**Fcho1 F-BAR domain only protein 1 in Mus musculus [Q8K285]**

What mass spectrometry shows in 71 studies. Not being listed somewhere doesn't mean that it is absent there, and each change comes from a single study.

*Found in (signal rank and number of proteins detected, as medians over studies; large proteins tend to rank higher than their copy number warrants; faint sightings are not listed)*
• Th17 cells | no. 1700 of 6000 (1 study)
• γδT17 cells | no. 1700 of 6100 (1 study)
• induced regulatory T cells | no. 1700 of 3800 (1 study)
• striatum | no. 2900 of 8800 (1 study)
• cytotoxic T cells | no. 2600 of 6600 (5 studies, 2400 to 2800)
• lymph node T cells | no. 2700 of 7000 (1 study)
• preCFU-E bone marrow progenitors | no. 2200 of 4400 (1 study)
• T cells | no. 2800 of 6800 (2 studies, 2600 to 2900)
• bone marrow pro/pre-B cells | no. 2200 of 4200 (1 study)
• CD8+ T cells | no. 3000 of 6800 (9 studies, middle half 2700 to 3400)
• forearm bone | no. 3000 of 6400 (1 study)
• blood progenitor cells | no. 3500 of 8300 (1 study)
• bone marrow-derived macrophages | no. 3400 of 7800 (1 study)
• naive CD4+ T cells | no. 2600 of 4500 (1 study)
• AML cells | no. 2900 of 5600 (1 study)
• activated B cells | no. 3400 of 7800 (2 studies, 3100 to 3800)
• Th2 cells | no. 3300 of 7200 (2 studies, 2200 to 4500)
• spleen B cells | no. 3100 of 5900 (2 studies, 2800 to 3400)
• femur | no. 3200 of 6200 (1 study)
• CD4+ T cells | no. 3400 of 7100 (6 studies, 2800 to 4900)
• pelvis | no. 3200 of 6100 (1 study)
• preMegE bone marrow progenitors | no. 2800 of 4200 (1 study)
• Ba/F3 cells | no. 3000 of 4900 (1 study)
• mini-oocytes | no. 3400 of 6000 (1 study)
• Hoxb8 progenitor cells | no. 3000 of 4800 (1 study)
• B cells | no. 3600 of 6800 (2 studies, 3100 to 4200)
• bone marrow inflammatory monocytes | no. 3700 of 6700 (1 study)
• hematopoietic progenitor cells | no. 3800 of 6600 (1 study)
• spleen | no. 4400 of 8300 (5 studies, 3100 to 5000)
• marginal zone B cells | no. 3400 of 4900 (1 study)
• splenic marginal zone B cells | no. 3400 of 4900 (1 study)
• spinal cord macrophages | no. 4500 of 8400 (1 study)
• thymus | no. 4700 of 7800 (3 studies, 2300 to 5000)
• mast cells | no. 4400 of 6600 (1 study)
• cerebral cortex | no. 4700 of 7100 (4 studies, 3500 to 4900)
• brain | no. 5400 of 9400 (3 studies, 4300 to 6000)
• cortical neurons | no. 5500 of 8600 (1 study)
• primary neurons | no. 6300 of 9200 (1 study)

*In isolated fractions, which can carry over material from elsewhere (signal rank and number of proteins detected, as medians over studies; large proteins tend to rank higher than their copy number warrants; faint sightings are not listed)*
• T-cell blasts, exosomes | no. 880 of 3100 (1 study)
• bone marrow, cytoplasm | no. 1500 of 8000 (1 study)

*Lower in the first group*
• activated vs naive, in primary B cells from mouse lymph nodes: 1.6× (n=3)
• Compound 27 Elovl1 inhibitor (7 days) vs vehicle, in membrane fraction of bone marrow cells from INR leukemic mice co-cultured with bone marrow endothelial cells: 2× (n=3)
• CD3/CD28 activation for 24 h vs non-stimulated, empty vector, in primary CD4+ T cells from mice transduced with an empty vector: 2.1× (n=4)
• CD3/CD28 activation for 48 h vs non-stimulated, empty vector, in primary CD4+ T cells from mice transduced with an empty vector: 2.1× (n=4)
• day 4 neutrophils vs day 0 progenitors, control cells, in neutrophils differentiated from mouse Hoxb8 cells for 4 days vs mouse Hoxb8 cell-derived progenitors, before differentiation: 1.8× (n=3)
• wild-type Citrobacter rodentium infection vs uninfected, in intestinal epithelial cells isolated from the colon of mice: 1.5× (n=2)
• zygotene vs leptotene spermatocytes, in sorted male germ cells from mouse testis: quantified only in Leptotene (n=3)
• fluvastatin pre-treatment vs none, both LPS + IL-4 in cholesterol-free medium, in splenic B cells from adult C57BL/6J mice: 1.6× (n=4)
• hypoxia vs normoxia, wild type, in murine T cells: 1.7× (n=4)

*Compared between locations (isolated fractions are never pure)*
• preCFU-E vs preMegE, both wild type, in Mus musculus: 1.7× higher (n=3)
• TIS vs parental cell lysate, in Mus musculus T-cell blasts: 11× higher (n=3)
• exosomes vs parental cell lysate, in Mus musculus T-cell blasts: 66× higher (n=3)
• thymus vs spleen, in Mus musculus: 3× higher (n=3)

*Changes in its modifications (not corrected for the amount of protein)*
• S343 phosphorylation (Q8K285): JAK2 V617F vs wild-type JAK2, both untreated, in mouse Ba/F3 pro-B cells expressing JAK2: 2.1× lower (n=4)
• S343 phosphorylation (Q8K285): ruxolitinib and EPO vs EPO alone, wild-type JAK2, in mouse Ba/F3 pro-B cells expressing JAK2: 1.5× lower (n=4)
• S416 phosphorylation (Q8K285): TrkC D240A;D242A knock-in vs wild type, in cortex of 4-6 week-old mice: 1.3× higher (n=4)
• S518 phosphorylation (Q8K285): high KCl (56 mM, 5 min) vs low KCl (5.6 mM, 5 min), in cultured hippocampal neurons from mouse embryos (DIV21): 1.5× lower (n=4)
• S554 phosphorylation (Q8K285): EPO vs untreated, wild-type JAK2, in mouse Ba/F3 pro-B cells expressing JAK2: 5.8× higher (n=4)
• S554 phosphorylation (Q8K285): ruxolitinib and EPO vs EPO alone, wild-type JAK2, in mouse Ba/F3 pro-B cells expressing JAK2: quantified only in WT EPO (n=4)